## rsl24d1 Probable ribosome biogenesis protein RLP24 in Danio rerio

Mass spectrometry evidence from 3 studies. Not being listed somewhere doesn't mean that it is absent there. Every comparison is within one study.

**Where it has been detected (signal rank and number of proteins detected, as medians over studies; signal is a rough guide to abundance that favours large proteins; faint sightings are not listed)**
- embryo [#3100 of 7700 (1 study)]
- liver [#2600 of 5200 (1 study)]
- PAC2 cells [#3700 of 6400 (1 study)]

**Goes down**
- day 14 (stationary phase) vs day 8 (exponential phase), in zebrafish PAC2 embryonic cell line cultured cells: 1.8x (n=4)